# Spliced leader RNA PSE-promoter transcription factor (TCDM_03997) in Trypanosoma cruzi [V5DIX7]

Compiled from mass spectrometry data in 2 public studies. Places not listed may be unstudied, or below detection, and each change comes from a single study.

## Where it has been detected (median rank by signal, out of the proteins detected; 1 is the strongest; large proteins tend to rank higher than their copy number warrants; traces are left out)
cultured cells (Trypanosoma cruzi with Rattus norvegicus) — no. 440 of 3100 (1 study)
cultured cells — no. 600 of 3400 (2 studies, 360 to 840)

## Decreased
cell-derived trypomastigotes vs epimastigotes — Trypanosoma cruzi Sylvio X10 cell culture-derived trypomastigotes from infected H9-C2 cardiomyocyte cultures vs Trypanosoma cruzi Sylvio X10 epimastigotes from axenic culture — 1.8x (n=4)